**PLAGL1 (Zinc finger protein PLAGL1) in Homo sapiens**

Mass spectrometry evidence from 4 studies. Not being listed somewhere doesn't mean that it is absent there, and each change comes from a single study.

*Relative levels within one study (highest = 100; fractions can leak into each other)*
• MOLT-17 cells 100, CCRF-HSB-2 cells 86, P30-OHKUBO cells 64, NALM-16 cells 44, down to 697 cells 24

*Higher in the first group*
• chronic heat stress 39 °C for 1 day vs 37 °C, Hsp90α knockout — human HEK293T cells — 1.8× (n=3)
• chronic heat stress 39 °C for 1 day vs 37 °C, Hsp90β knockout — human HEK293T cells — 2.3× (n=3)
• MG132 vs DMSO in cysteine-free medium — human HEK293T cells — quantified only in MG132 cys-free (n=4)

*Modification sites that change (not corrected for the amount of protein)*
• S311 phosphorylation (Q9UM63): vvDD-IL2 vaccinia virus infection vs mock — human PANC-1 pancreatic carcinoma cells — 1.8× lower (n=4)
• S341 phosphorylation (Q9UM63): vvDD-IL2 vaccinia virus infection vs mock — human PANC-1 pancreatic carcinoma cells — 2.3× lower (n=4)